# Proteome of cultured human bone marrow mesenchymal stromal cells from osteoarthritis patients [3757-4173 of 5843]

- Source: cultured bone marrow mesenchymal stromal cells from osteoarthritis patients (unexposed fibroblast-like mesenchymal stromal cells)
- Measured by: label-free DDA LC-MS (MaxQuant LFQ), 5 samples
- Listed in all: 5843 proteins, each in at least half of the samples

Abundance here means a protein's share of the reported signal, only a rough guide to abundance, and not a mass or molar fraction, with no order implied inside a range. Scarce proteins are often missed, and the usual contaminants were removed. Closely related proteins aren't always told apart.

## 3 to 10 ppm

| Gene name | Accession | Protein |
| --- | --- | --- |
| AAR2 | Q9Y312 | Protein AAR2 homolog |
| ABCB10 | Q9NRK6 | ATP-binding cassette sub-family B member 10, mitochondrial |
| ABCB6 | Q9NP58 | ATP-binding cassette sub-family B member 6 |
| ACOT8 | O14734 | Acyl-coenzyme A thioesterase 8 |
| ADAM17 | P78536 | Disintegrin and metalloproteinase domain-containing protein 17 |
| AGPAT4 | Q9NRZ5 | 1-acyl-sn-glycerol-3-phosphate acyltransferase delta |
| AK6 | Q9Y3D8 | Adenylate kinase isoenzyme 6 |
| AKAP8L | Q9ULX6 | A-kinase anchor protein 8-like |
| ALG11 | Q2TAA5 | GDP-Man:Man(3)GlcNAc(2)-PP-Dol alpha-1,2-mannosyltransferase |
| AMACR | Q9UHK6 | Alpha-methylacyl-CoA racemase |
| ANAPC1 | Q9H1A4 | Anaphase-promoting complex subunit 1 |
| ANAPC4 | Q9UJX5 | Anaphase-promoting complex subunit 4 |
| ANKRD35 | Q8N283 | Ankyrin repeat domain-containing protein 35 |
| ANTXR2 | P58335 | Anthrax toxin receptor 2 |
| APBB2 | Q92870 | Amyloid beta precursor protein binding family B member 2 |
| APLP2 | Q06481 | Amyloid beta precursor like protein 2 |
| APOBEC3C | Q9NRW3 | DNA dC->dU-editing enzyme APOBEC-3C |
| AQR | O60306 | RNA helicase aquarius |
| ARGLU1 | Q9NWB6 | Arginine and glutamate-rich protein 1 |
| ARHGAP12 | Q8IWW6 | Rho GTPase-activating protein 12 |
| ARHGAP18 | Q8N392 | Rho GTPase-activating protein 18 |
| ARHGAP22 | Q7Z5H3 | Rho GTPase-activating protein 22 |
| ARHGAP31 | Q2M1Z3 | Rho GTPase-activating protein 31 |
| ARL15 | Q9NXU5 | ADP-ribosylation factor-like protein 15 |
| ARL2 | P36404 | ADP-ribosylation factor-like protein 2 |
| ARMC6 | Q6NXE6 | Armadillo repeat-containing protein 6 |
| ASCC1 | Q8N9N2 | Activating signal cointegrator 1 complex subunit 1 |
| BCCIP | Q9P287 | BRCA2 and CDKN1A-interacting protein |
| BLOC1S1 | P78537 | Biogenesis of lysosome-related organelles complex 1 subunit 1 |
| BLTP3B | A0JNW5 | Bridge-like lipid transfer protein family member 3B |
| BMS1 | Q14692 | Ribosome biogenesis protein BMS1 homolog |
| BNIP2 | Q12982 | BCL2/adenovirus E1B 19 kDa protein-interacting protein 2 |
| C11orf96 | Q7Z7L8 | Uncharacterized protein C11orf96 |
| C17orf75 | Q9HAS0 | Protein Njmu-R1 |
| C1GALT1 | Q9NS00 | Glycoprotein-N-acetylgalactosamine 3-beta-galactosyltransferase 1 |
| C2CD2 | Q9Y426 | C2 domain-containing protein 2 |
| C2CD5 | Q86YS7 | C2 domain-containing protein 5 |
| CADM1 | Q9BY67 | Cell adhesion molecule 1 |
| CASP7 | P55210 | Caspase-7 |
| CCDC127 | Q96BQ5 | Coiled-coil domain-containing protein 127 |
| CCDC43 | Q96MW1 | Coiled-coil domain-containing protein 43 |
| CCM2 | Q9BSQ5 | Cerebral cavernous malformations 2 protein |
| CD58 | P19256 | Lymphocyte function-associated antigen 3 |
| CDC23 | Q9UJX2 | Cell division cycle protein 23 homolog |
| CDS2 | O95674 | Phosphatidate cytidylyltransferase 2 |
| CES2 | O00748 | Cocaine esterase |
| CFAP36 | Q96G28 | Cilia- and flagella-associated protein 36 |
| CHCHD4 | Q8N4Q1 | Mitochondrial intermembrane space import and assembly protein 40 |
| CHKB | Q9Y259 | Choline/ethanolamine kinase |
| CHMP7 | Q8WUX9 | Charged multivesicular body protein 7 |
| CHRAC1 | Q9NRG0 | Chromatin accessibility complex protein 1 |
| CHUK | O15111 | Inhibitor of nuclear factor kappa-B kinase subunit alpha |
| CLIC3 | O95833 | Chloride intracellular channel protein 3 |
| CLNS1A | P54105 | Methylosome subunit pICln |
| CNOT10 | Q9H9A5 | CCR4-NOT transcription complex subunit 10 |
| CNOT11 | Q9UKZ1 | CCR4-NOT transcription complex subunit 11 |
| CNTNAP1 | P78357 | Contactin-associated protein 1 |
| COL2A1 | P02458 | Collagen alpha-1(II) chain |
| COMMD3 | Q9UBI1 | COMM domain-containing protein 3 |
| COQ7 | Q99807 | NADPH-dependent 3-demethoxyubiquinone 3-hydroxylase, mitochondrial |
| COX7A1 | P24310 | Cytochrome c oxidase subunit 7A1, mitochondrial |
| CPSF2 | Q9P2I0 | Cleavage and polyadenylation specificity factor subunit 2 |
| CRBN | Q96SW2 | Protein cereblon |
| CRLF1 | O75462 | Cytokine receptor-like factor 1 |
| CSNK1G1 | Q9HCP0 | Casein kinase I isoform gamma-1 |
| CTCF | P49711 | Transcriptional repressor CTCF |
| CTSC | P53634 | Dipeptidyl peptidase 1 |
| CWC15 | Q9P013 | Spliceosome-associated protein CWC15 homolog |
| CYGB | Q8WWM9 | Cytoglobin |
| CYTH3 | O43739 | Cytohesin-3 |
| DAB2IP | Q5VWQ8 | Disabled homolog 2-interacting protein |
| DCAF1 | Q9Y4B6 | DDB1- and CUL4-associated factor 1 |
| DDX10 | Q13206 | Probable ATP-dependent RNA helicase DDX10 |
| DDX20 | Q9UHI6 | Probable ATP-dependent RNA helicase DDX20 |
| DERL2 | Q9GZP9 | Derlin-2 |
| DHODH | Q02127 | Dihydroorotate dehydrogenase (quinone), mitochondrial |
| DNAJB12 | Q9NXW2 | DnaJ homolog subfamily B member 12 |
| DTX3L | Q8TDB6 | E3 ubiquitin-protein ligase DTX3L |
| DUSP12 | Q9UNI6 | Dual specificity protein phosphatase 12 |
| DVL2 | O14641 | Segment polarity protein dishevelled homolog DVL-2 |
| DVL3 | Q92997 | Segment polarity protein dishevelled homolog DVL-3 |
| EDEM3 | Q9BZQ6 | ER degradation-enhancing alpha-mannosidase-like protein 3 |
| EI24 | O14681 | Etoposide-induced protein 2.4 homolog |
| EIF1AD | Q8N9N8 | Probable RNA-binding protein EIF1AD |
| EIF1B | O60739 | Eukaryotic translation initiation factor 1b |
| EIF4E2 | O60573 | Eukaryotic translation initiation factor 4E type 2 |
| ELAC2 | Q9BQ52 | Zinc phosphodiesterase ELAC protein 2 |
| ELN | P15502 | Elastin |
| ELOVL5 | Q9NYP7 | Very long chain fatty acid elongase 5 |
| ELP3 | Q9H9T3 | Elongator complex protein 3 |
| ENDOG | Q14249 | Endonuclease G, mitochondrial |
| EPN2 | O95208 | Epsin-2 |
| ERGIC2 | Q96RQ1 | Endoplasmic reticulum-Golgi intermediate compartment protein 2 |
| EXOG | Q9Y2C4 | Nuclease EXOG, mitochondrial |
| EXOSC10 | Q01780 | Exosome complex component 10 |
| EXOSC8 | Q96B26 | Exosome complex component RRP43 |
| FADS2 | O95864 | Acyl-CoA 6-desaturase |
| FAM107B | Q9H098 | Protein FAM107B |
| FAM234A | Q9H0X4 | Protein FAM234A |
| FAM98C | Q17RN3 | Protein FAM98C |
| FARP2 | O94887 | FERM, ARHGEF and pleckstrin domain-containing protein 2 |
| FBLN1 | P23142 | Fibulin-1 |
| FCHSD1 | Q86WN1 | F-BAR and double SH3 domains protein 1 |
| FDX1 | P10109 | Adrenodoxin, mitochondrial |
| FDX2 | Q6P4F2 | Ferredoxin-2, mitochondrial |
| FEZ2 | Q9UHY8 | Fasciculation and elongation protein zeta-2 |
| FGF1 | P05230 | Fibroblast growth factor 1 |
| FHIP2B | Q86V87 | FHF complex subunit HOOK-interacting protein 2B |
| FMNL3 | Q8IVF7 | Formin-like protein 3 |
| FN3K | Q9H479 | Fructosamine-3-kinase |
| FNBP1L | Q5T0N5 | Formin-binding protein 1-like |
| FRMD8 | Q9BZ67 | FERM domain-containing protein 8 |
| FXN | Q16595 | Frataxin, mitochondrial |
| FZD1 | Q9UP38 | Frizzled-1 |
| GALNT7 | Q86SF2 | N-acetylgalactosaminyltransferase 7 |
| GATAD2A | Q86YP4 | Transcriptional repressor p66-alpha |
| GATAD2B | Q8WXI9 | Transcriptional repressor p66-beta |
| GEMIN2 | O14893 | Gem-associated protein 2 |
| GET4 | Q7L5D6 | Golgi to ER traffic protein 4 homolog |
| GGT7 | Q9UJ14 | Glutathione hydrolase 7 |
| GLA | P06280 | Alpha-galactosidase A |
| GLMN | Q92990 | Glomulin |
| GLMP | Q8WWB7 | Glycosylated lysosomal membrane protein |
| GNE | Q9Y223 | Bifunctional UDP-N-acetylglucosamine 2-epimerase/N-acetylmannosamine kinase |
| GNG2 | P59768 | Guanine nucleotide-binding protein G(I)/G(S)/G(O) subunit gamma-2 |
| GOLPH3L | Q9H4A5 | Golgi phosphoprotein 3-like |
| GPN1 | Q9HCN4 | GPN-loop GTPase 1 |
| GPSM1 | Q86YR5 | G-protein-signaling modulator 1 |
| GSKIP | Q9P0R6 | GSK3B-interacting protein |
| GSTA4 | O15217 | Glutathione S-transferase A4 |
| GTF3C5 | Q9Y5Q8 | General transcription factor 3C polypeptide 5 |
| HAT1 | O14929 | Histone acetyltransferase type B catalytic subunit |
| HAX1 | O00165 | HCLS1-associated protein X-1 |
| HDDC3 | Q8N4P3 | Guanosine-3',5'-bis(diphosphate) 3'-pyrophosphohydrolase MESH1 |
| HDHD3 | Q9BSH5 | Haloacid dehalogenase-like hydrolase domain-containing protein 3 |
| HECW2 | Q9P2P5 | E3 ubiquitin-protein ligase HECW2 |
| HGSNAT | Q68CP4 | Heparan-alpha-glucosaminide N-acetyltransferase |
| HLA-B | P01889 | HLA class I histocompatibility antigen, B alpha chain |
| HPS3 | Q969F9 | BLOC-2 complex member HPS3 |
| HSPB2 | Q16082 | Heat shock protein beta-2 |
| HSPB8 | Q9UJY1 | Heat shock protein beta-8 |
| HTATIP2 | Q9BUP3 | Protein HTATIP2 |
| HYI | Q5T013 | Putative hydroxypyruvate isomerase |
| HYPK | Q9NX55 | Huntingtin-interacting protein K |
| IBA57 | Q5T440 | Iron-sulfur cluster assembly factor IBA57, mitochondrial |
| IL1R1 | P14778 | Interleukin-1 receptor type 1 |
| ILKAP | Q9H0C8 | Integrin-linked kinase-associated serine/threonine phosphatase 2C |
| IMPACT | Q9P2X3 | Protein IMPACT |
| INPP4A | Q96PE3 | Inositol polyphosphate-4-phosphatase type I A |
| INPP5A | Q14642 | Inositol polyphosphate-5-phosphatase A |
| INTS3 | Q68E01 | Integrator complex subunit 3 |
| IQSEC2 | Q5JU85 | IQ motif and SEC7 domain-containing protein 2 |
| IRAK4 | Q9NWZ3 | Interleukin-1 receptor-associated kinase 4 |
| IRF2BP1 | Q8IU81 | Interferon regulatory factor 2-binding protein 1 |
| IRF9 | Q00978 | Interferon regulatory factor 9 |
| ITGA6 | P23229 | Integrin alpha-6 |
| ITGB3 | P05106 | Integrin beta-3 |
| ITPR2 | Q14571 | Inositol 1,4,5-trisphosphate-gated calcium channel ITPR2 |
| ITPRIP | Q8IWB1 | Inositol 1,4,5-trisphosphate receptor-interacting protein |
| JAGN1 | Q8N5M9 | Protein jagunal homolog 1 |
| KANK1 | Q14678 | KN motif and ankyrin repeat domain-containing protein 1 |
| KCNMA1 | Q12791 | Calcium-activated potassium channel subunit alpha-1 |
| KIF20A | O95235 | Kinesin-like protein KIF20A |
| KRR1 | Q13601 | KRR1 small subunit processome component homolog |
| KRT19 | P08727 | Keratin, type I cytoskeletal 19 |
| LAMA4 | Q16363 | Laminin subunit alpha-4 |
| LBR | Q14739 | Delta(14)-sterol reductase LBR |
| LGALS8 | O00214 | Galectin-8 |
| LIMD1 | Q9UGP4 | LIM domain-containing protein 1 |
| LMF1 | Q96S06 | Lipase maturation factor 1 |
| LPCAT3 | Q6P1A2 | Lysophospholipid acyltransferase 5 |
| LRCH4 | O75427 | Leucine-rich repeat and calponin homology domain-containing protein 4 |
| LRRC8A | Q8IWT6 | Volume-regulated anion channel subunit LRRC8A |
| LSG1 | Q9H089 | Large subunit GTPase 1 homolog |
| LTV1 | Q96GA3 | Protein LTV1 homolog |
| LXN | Q9BS40 | Latexin |
| LYPLAL1 | Q5VWZ2 | Lysophospholipase-like protein 1 |
| MACROD2 | A1Z1Q3 | ADP-ribose glycohydrolase MACROD2 |
| MAD1L1 | Q9Y6D9 | Mitotic spindle assembly checkpoint protein MAD1 |
| MAN1A2 | O60476 | Mannosyl-oligosaccharide 1,2-alpha-mannosidase IB |
| MAP3K20 | Q9NYL2 | Mitogen-activated protein kinase kinase kinase 20 |
| MARK3 | P27448 | MAP/microtubule affinity-regulating kinase 3 |
| MBLAC2 | Q68D91 | Acyl-coenzyme A thioesterase MBLAC2 |
| MCAT | Q8IVS2 | Malonyl-CoA-acyl carrier protein transacylase, mitochondrial |
| MCEE | Q96PE7 | Methylmalonyl-CoA epimerase, mitochondrial |
| MEST | Q5EB52 | Mesoderm-specific transcript homolog protein |
| MFN2 | O95140 | Mitofusin-2 |
| MGMT | P16455 | Methylated-DNA--protein-cysteine methyltransferase |
| MICAL3 | Q7RTP6 | [F-actin]-monooxygenase MICAL3 |
| MICALL1 | Q8N3F8 | MICAL-like protein 1 |
| MKRN2 | Q9H000 | E3 ubiquitin-protein ligase makorin-2 |
| MOB2 | Q70IA6 | MOB kinase activator 2 |
| MOCOS | Q96EN8 | Molybdenum cofactor sulfurase |
| MOCS3 | O95396 | Adenylyltransferase and sulfurtransferase MOCS3 |
| MPG | P29372 | DNA-3-methyladenine glycosylase |
| MPHOSPH10 | O00566 | U3 small nucleolar ribonucleoprotein protein MPP10 |
| MRPL2 | Q5T653 | Large ribosomal subunit protein uL2m |
| MRPL27 | Q9P0M9 | Large ribosomal subunit protein bL27m |
| MRPL55 | Q7Z7F7 | Large ribosomal subunit protein mL55 |
| MRPS12 | O15235 | Small ribosomal subunit protein uS12m |
| MSTO1 | Q9BUK6 | Protein misato homolog 1 |
| MT-ATP6 | P00846 | ATP synthase F(0) complex subunit a |
| MTA1 | Q13330 | Metastasis-associated protein MTA1 |
| MTARC2 | Q969Z3 | Mitochondrial amidoxime reducing component 2 |
| MTCH1 | Q9NZJ7 | Mitochondrial carrier homolog 1 |
| MTIF3 | Q9H2K0 | Translation initiation factor IF-3, mitochondrial |
| MTURN | Q8N3F0 | Maturin |
| MVK | Q03426 | Mevalonate kinase |
| MZT2B/MZT2A | Q6NZ67 | Mitotic-spindle organizing protein 2B |
| NARS2 | Q96I59 | Asparaginyl-tRNA synthetase |
| NAT1 | P18440 | Arylamine N-acetyltransferase 1 |
| NAV1 | Q8NEY1 | Neuron navigator 1 |
| NCOR2 | Q9Y618 | Nuclear receptor corepressor 2 |
| NELFA | Q9H3P2 | Negative elongation factor A |
| NFATC4 | Q14934 | Nuclear factor of activated T-cells, cytoplasmic 4 |
| NFXL1 | Q6ZNB6 | NF-X1-type zinc finger protein NFXL1 |
| NHSL2 | Q5HYW2 | NHS-like protein 2 |
| NME7 | Q9Y5B8 | Nucleoside diphosphate kinase homolog 7 |
| NMI | Q13287 | N-myc-interactor |
| NMT2 | O60551 | Glycylpeptide N-tetradecanoyltransferase 2 |
| NOL9 | Q5SY16 | Polynucleotide 5'-hydroxyl-kinase NOL9 |
| NOP10 | Q9NPE3 | H/ACA ribonucleoprotein complex subunit 3 |
| NOP16 | Q9Y3C1 | Nucleolar protein 16 |
| NOSIP | Q9Y314 | Nitric oxide synthase-interacting protein |
| NPR2 | P20594 | Atrial natriuretic peptide receptor 2 |
| NRBF2 | Q96F24 | Nuclear receptor-binding factor 2 |
| NRM | Q8IXM6 | Nurim |
| NUDT2 | P50583 | Bis(5'-nucleosyl)-tetraphosphatase [asymmetrical] |
| NUP37 | Q8NFH4 | Nucleoporin Nup37 |
| NUP58 | Q9BVL2 | Nucleoporin p58/p45 |
| OAS1 | P00973 | 2'-5'-oligoadenylate synthase 1 |
| OSBPL11 | Q9BXB4 | Oxysterol-binding protein-related protein 11 |
| OTUD6B | Q8N6M0 | Deubiquitinase OTUD6B |
| P4HTM | Q9NXG6 | Transmembrane prolyl 4-hydroxylase |
| PARN | O95453 | Poly(A)-specific ribonuclease PARN |
| PARP9 | Q8IXQ6 | Protein mono-ADP-ribosyltransferase PARP9 |
| PATL1 | Q86TB9 | Protein PAT1 homolog 1 |
| PCDHGC3 | Q9UN70 | Protocadherin gamma-C3 |
| PCM1 | Q15154 | Pericentriolar material 1 protein |
| PDK1 | Q15118 | [Pyruvate dehydrogenase (acetyl-transferring)] kinase isozyme 1, mitochondrial |
| PDLIM3 | Q53GG5 | PDZ and LIM domain protein 3 |
| PGGT1B | P53609 | Geranylgeranyl transferase type-1 subunit beta |
| PID1 | Q7Z2X4 | PTB-containing, cubilin and LRP1-interacting protein |
| PIGK | Q92643 | GPI-anchor transamidase |
| PIGU | Q9H490 | GPI-anchor transamidase component PIGU |
| PIK3R1 | P27986 | Phosphatidylinositol 3-kinase regulatory subunit alpha |
| PIP4P2 | Q8N4L2 | Type 2 phosphatidylinositol 4,5-bisphosphate 4-phosphatase |
| PLA2G4A | P47712 | Cytosolic phospholipase A2 |
| PLCB4 | Q15147 | 1-phosphatidylinositol 4,5-bisphosphate phosphodiesterase beta-4 |
| PLEKHA5 | Q9HAU0 | Pleckstrin homology domain-containing family A member 5 |
| PLRG1 | O43660 | Pleiotropic regulator 1 |
| PLXDC2 | Q6UX71 | Plexin domain-containing protein 2 |
| POLE | Q07864 | DNA polymerase epsilon catalytic subunit A |
| POLR2J/POLR2J3/POLR2J2 | P52435 | DNA-directed RNA polymerase II subunit RPB11-a |
| PPIE | Q9UNP9 | Peptidyl-prolyl cis-trans isomerase E |
| PPIL4 | Q8WUA2 | Peptidyl-prolyl cis-trans isomerase-like 4 |
| PPP1R11 | O60927 | E3 ubiquitin-protein ligase PPP1R11 |
| PPP1R3C | Q9UQK1 | Protein phosphatase 1 regulatory subunit 3C |
| PPP2R5C | Q13362 | Serine/threonine-protein phosphatase 2A 56 kDa regulatory subunit gamma isoform |
| PPP4C | P60510 | Serine/threonine-protein phosphatase 4 catalytic subunit |
| PRKCD | Q05655 | Protein kinase C delta type |
| PRKCE | Q02156 | Protein kinase C epsilon type |
| PRKCI | P41743 | Protein kinase C iota type |
| PRKG1 | Q13976 | cGMP-dependent protein kinase 1 |
| PSME4 | Q14997 | Proteasome activator complex subunit 4 |
| PSMG2 | Q969U7 | Proteasome assembly chaperone 2 |
| PTDSS2 | Q9BVG9 | Phosphatidylserine synthase 2 |
| PTGR2 | Q8N8N7 | Prostaglandin reductase 2 |
| PTPN13 | Q12923 | Tyrosine-protein phosphatase non-receptor type 13 |
| PTPRF | P10586 | Receptor-type tyrosine-protein phosphatase F |
| PTPRG | P23470 | Receptor-type tyrosine-protein phosphatase gamma |
| PUS1 | Q9Y606 | Pseudouridylate synthase 1 homolog |
| QSOX1 | O00391 | Sulfhydryl oxidase 1 |
| QTRT1 | Q9BXR0 | Queuine tRNA-ribosyltransferase catalytic subunit 1 |
| RAB11FIP2 | Q7L804 | Rab11 family-interacting protein 2 |
| RAB4B | P61018 | Ras-related protein Rab-4B |
| RABEPK | Q7Z6M1 | Rab9 effector protein with kelch motifs |
| RABGGTB | P53611 | Geranylgeranyl transferase type-2 subunit beta |
| RABL3 | Q5HYI8 | Rab-like protein 3 |
| RAC2 | P15153 | Ras-related C3 botulinum toxin substrate 2 |
| RAD51 | Q06609 | DNA repair protein RAD51 homolog 1 |
| RAP2A | P10114 | Ras-related protein Rap-2a |
| RAPGEF2 | Q9Y4G8 | Rap guanine nucleotide exchange factor 2 |
| RBBP6 | Q7Z6E9 | E3 ubiquitin-protein ligase RBBP6 |
| RBM22 | Q9NW64 | Pre-mRNA-splicing factor RBM22 |
| RBM26 | Q5T8P6 | RNA-binding protein 26 |
| RBM34 | P42696 | RNA-binding protein 34 |
| RBM38/RBM24 | Q9H0Z9 | RNA-binding protein 38 |
| RBMS3 | Q6XE24 | RNA-binding motif, single-stranded-interacting protein 3 |
| RDH10 | Q8IZV5 | Retinol dehydrogenase 10 |
| RING1 | Q06587 | E3 ubiquitin-protein ligase RING1 |
| RIOK3 | O14730 | Serine/threonine-protein kinase RIO3 |
| RNASEH2B | Q5TBB1 | Ribonuclease H2 subunit B |
| RNASET2 | O00584 | Ribonuclease T2 |
| RNF126 | Q9BV68 | E3 ubiquitin-protein ligase RNF126 |
| RNF170 | Q96K19 | E3 ubiquitin-protein ligase RNF170 |
| RNF40 | O75150 | E3 ubiquitin-protein ligase BRE1B |
| RNMT | O43148 | mRNA cap guanine-N(7) methyltransferase |
| RPRD1A | Q96P16 | Regulation of nuclear pre-mRNA domain-containing protein 1A |
| RRP1 | P56182 | Ribosomal RNA processing protein 1 homolog A |
| RRP1B | Q14684 | Ribosomal RNA processing protein 1 homolog B |
| RSF1 | Q96T23 | Remodeling and spacing factor 1 |
| SACS | Q9NZJ4 | Sacsin |
| SBF2 | Q86WG5 | Myotubularin-related protein 13 |
| SDAD1 | Q9NVU7 | Protein SDA1 homolog |
| SEH1L | Q96EE3 | Nucleoporin SEH1 |
| SEMA3C | Q99985 | Semaphorin-3C |
| SEPHS2 | Q99611 | Selenide, water dikinase 2 |
| SEPTIN10 | Q9P0V9 | Septin-10 |
| SERINC3 | Q13530 | Serine incorporator 3 |
| SERPINB9 | P50453 | Serpin B9 |
| SGCE | E9PEH6 | Epsilon-sarcoglycan |
| SHPK | Q9UHJ6 | Sedoheptulokinase |
| SIDT2 | Q8NBJ9 | SID1 transmembrane family member 2 |
| SLC12A9 | Q9BXP2 | Solute carrier family 12 member 9 |
| SLC25A25 | Q6KCM7 | Mitochondrial adenyl nucleotide antiporter SLC25A25 |
| SLC35A4 | L0R6Q1 | SLC35A4 upstream open reading frame protein |
| SLC35E1 | Q96K37 | Solute carrier family 35 member E1 |
| SLC39A10 | Q9ULF5 | Zinc transporter ZIP10 |
| SLC39A6 | Q13433 | Zinc transporter ZIP6 |
| SLC4A2 | P04920 | Anion exchange protein 2 |
| SLC9A6 | Q92581 | Sodium/hydrogen exchanger 6 |
| SLIT1 | O75093 | Slit homolog 1 protein |
| SMAP1 | Q8IYB5 | Stromal membrane-associated protein 1 |
| SMG1 | Q96Q15 | Serine/threonine-protein kinase SMG1 |
| SMG8 | Q8ND04 | Nonsense-mediated mRNA decay factor SMG8 |
| SMIM20 | Q8N5G0 | Small integral membrane protein 20 |
| SNRPB2 | P08579 | U2 small nuclear ribonucleoprotein B'' |
| SNRPF | P62306 | Small nuclear ribonucleoprotein F |
| SNX29 | Q8TEQ0 | Sorting nexin-29 |
| SPAG5 | Q96R06 | Sperm-associated antigen 5 |
| SPATA18 | Q8TC71 | Mitochondria-eating protein |
| SPATA20 | Q8TB22 | Spermatogenesis-associated protein 20 |
| SPRYD7 | Q5W111 | SPRY domain-containing protein 7 |
| SRCAP | Q6ZRS2 | Helicase SRCAP |
| SRPK1 | Q96SB4 | SRSF protein kinase 1 |
| SSPN | Q14714 | Sarcospan |
| STARD13 | Q9Y3M8 | StAR-related lipid transfer protein 13 |
| STK25 | O00506 | Serine/threonine-protein kinase 25 |
| STX16 | O14662 | Syntaxin-16 |
| STX6 | O43752 | Syntaxin-6 |
| SUGP1 | Q8IWZ8 | SURP and G-patch domain-containing protein 1 |
| SUPT6H | Q7KZ85 | Transcription elongation factor SPT6 |
| SYDE1 | Q6ZW31 | Rho GTPase-activating protein SYDE1 |
| TAGLN3 | Q9UI15 | Transgelin-3 |
| TAMM41 | Q96BW9 | Phosphatidate cytidylyltransferase, mitochondrial |
| TAOK3 | Q9H2K8 | Serine/threonine-protein kinase TAO3 |
| TBC1D22A | Q8WUA7 | TBC1 domain family member 22A |
| TBC1D2B | Q9UPU7 | TBC1 domain family member 2B |
| TBL3 | Q12788 | Transducin beta-like protein 3 |
| TENM2 | Q9NT68 | Teneurin-2 |
| TGFB2 | P61812 | Transforming growth factor beta-2 proprotein |
| TGFBR1 | P36897 | TGF-beta receptor type-1 |
| TGFBR2 | P37173 | TGF-beta receptor type-2 |
| THOC3 | Q96J01 | THO complex subunit 3 |
| TIMM29 | Q9BSF4 | Mitochondrial import inner membrane translocase subunit Tim29 |
| TIMP2 | P16035 | Metalloproteinase inhibitor 2 |
| TJAP1 | Q5JTD0 | Tight junction-associated protein 1 |
| TMBIM6 | P55061 | Bax inhibitor 1 |
| TMEM128 | Q5BJH2 | Transmembrane protein 128 |
| TMEM14C | Q9P0S9 | Transmembrane protein 14C |
| TMEM222 | Q9H0R3 | Transmembrane protein 222 |
| TMEM50A | O95807 | Transmembrane protein 50A |
| TMEM87B | Q96K49 | Transmembrane protein 87B |
| TMUB1 | Q9BVT8 | Transmembrane and ubiquitin-like domain-containing protein 1 |
| TNFAIP2 | Q03169 | Tumor necrosis factor alpha-induced protein 2 |
| TNFRSF10B | O14763 | Tumor necrosis factor receptor superfamily member 10B |
| TNS2 | Q63HR2 | Tensin-2 |
| TOR3A | Q9H497 | Torsin-3A |
| TRAPPC13 | A5PLN9 | Trafficking protein particle complex subunit 13 |
| TRAPPC4 | Q9Y296 | Trafficking protein particle complex subunit 4 |
| TRIAP1 | O43715 | TP53-regulated inhibitor of apoptosis 1 |
| TRMT6 | Q9UJA5 | tRNA (adenine(58)-N(1))-methyltransferase non-catalytic subunit TRM6 |
| TSR1 | Q2NL82 | Pre-rRNA-processing protein TSR1 homolog |
| TXNIP | Q9H3M7 | Thioredoxin-interacting protein |
| TXNRD2 | Q9NNW7 | Thioredoxin reductase 2, mitochondrial |
| UBAC1 | Q9BSL1 | Ubiquitin-associated domain-containing protein 1 |
| UBAC2 | Q8NBM4 | Ubiquitin-associated domain-containing protein 2 |
| UBE2A | P49459 | Ubiquitin-conjugating enzyme E2 A |
| UBE2C | O00762 | Ubiquitin-conjugating enzyme E2 C |
| UBE2E3 | Q969T4 | Ubiquitin-conjugating enzyme E2 E3 |
| UBE2G1 | P62253 | Ubiquitin-conjugating enzyme E2 G1 |
| UBE2G2 | P60604 | Ubiquitin-conjugating enzyme E2 G2 |
| UBE2J1 | Q9Y385 | Ubiquitin-conjugating enzyme E2 J1 |
| UBR2 | Q8IWV8 | E3 ubiquitin-protein ligase UBR2 |
| UBR3 | Q6ZT12 | E3 ubiquitin-protein ligase UBR3 |
| UCKL1 | Q9NWZ5 | Uridine-cytidine kinase-like 1 |
| UNK | Q9C0B0 | RING finger protein unkempt homolog |
| UQCC2 | Q9BRT2 | Ubiquinol-cytochrome c reductase complex assembly factor 2 |
| USP25 | Q9UHP3 | Ubiquitin carboxyl-terminal hydrolase 25 |
| USP33 | Q8TEY7 | Ubiquitin carboxyl-terminal hydrolase 33 |
| UTP15 | Q8TED0 | U3 small nucleolar RNA-associated protein 15 homolog |
| UTP20 | O75691 | Small subunit processome component 20 homolog |
| UTP4 | Q969X6 | U3 small nucleolar RNA-associated protein 4 homolog |
| VAV2 | P52735 | Guanine nucleotide exchange factor VAV2 |
| VCAN | P13611 | Versican core protein |
| VLDLR | P98155 | Very low-density lipoprotein receptor |
| VPS13A | Q96RL7 | Intermembrane lipid transfer protein VPS13A |
| WARS2 | Q9UGM6 | Tryptophan--tRNA ligase, mitochondrial |
| WDR35 | Q9P2L0 | WD repeat-containing protein 35 |
| WDR7 | Q9Y4E6 | WD repeat-containing protein 7 |
| WDR81 | Q562E7 | WD repeat-containing protein 81 |
| WIPI1 | Q5MNZ9 | WD repeat domain phosphoinositide-interacting protein 1 |
| WIPI2 | Q9Y4P8 | WD repeat domain phosphoinositide-interacting protein 2 |
| XRCC1 | P18887 | DNA repair protein XRCC1 |
| YIF1A | O95070 | Protein YIF1A |
| YIPF4 | Q9BSR8 | Protein YIPF4 |
| YIPF6 | Q96EC8 | Protein YIPF6 |
| YTHDC2 | Q9H6S0 | 3'-5' RNA helicase YTHDC2 |
| ZC3HC1 | Q86WB0 | Zinc finger C3HC-type protein 1 |
| ZDHHC5 | Q9C0B5 | Palmitoyltransferase ZDHHC5 |
| ZFYVE1 | Q9HBF4 | Zinc finger FYVE domain-containing protein 1 |
| ZFYVE16 | Q7Z3T8 | Zinc finger FYVE domain-containing protein 16 |
| ZFYVE19 | Q96K21 | Abscission/NoCut checkpoint regulator |
| ZFYVE21 | Q9BQ24 | Zinc finger FYVE domain-containing protein 21 |
| ZNF512 | Q96ME7 | Zinc finger protein 512 |
| ZNFX1 | Q9P2E3 | NFX1-type zinc finger-containing protein 1 |